# Arabidopsis thaliana AT3G07090 protein (At3g07090)

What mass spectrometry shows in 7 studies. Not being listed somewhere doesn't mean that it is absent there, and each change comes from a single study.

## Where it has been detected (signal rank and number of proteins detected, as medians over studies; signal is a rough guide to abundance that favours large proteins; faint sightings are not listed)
* dry seed	rank 1200 of 2800 (1 study)
* seedling	rank 2100 of 5000 (5 studies, 1300 to 4000)

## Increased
* nitrogen starvation vs control with nitrogen — Arabidopsis thaliana Col-0 plants — 3.8-fold (n=4)
* nitrogen starvation vs control with nitrogen, in atg5 knockout — Arabidopsis thaliana plants — 3.2-fold (n=4)
* nitrogen starvation vs control with nitrogen, in atg7 knockout — Arabidopsis thaliana plants — 4.5-fold (n=4)
* nitrogen starvation vs control with nitrogen, in atg8 nine-gene mutant — Arabidopsis thaliana plants — 5.8-fold (n=4)

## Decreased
* 96 h white light vs 0 h (etiolated) — whole seedlings of Arabidopsis thaliana Col-0 grown 3 days in the dark — 2.7-fold (n=3)
* carbon starvation vs control with carbon — Arabidopsis thaliana Col-0 plants — 3.5-fold (n=4)
* carbon starvation vs control with carbon, in atg5 knockout — Arabidopsis thaliana plants — 2.2-fold (n=4)
* carbon starvation vs control with carbon, in atg7 knockout — Arabidopsis thaliana plants — 4.5-fold (n=4)
* carbon starvation vs control with carbon, in atg8 nine-gene mutant — Arabidopsis thaliana plants — 5.3-fold (n=4)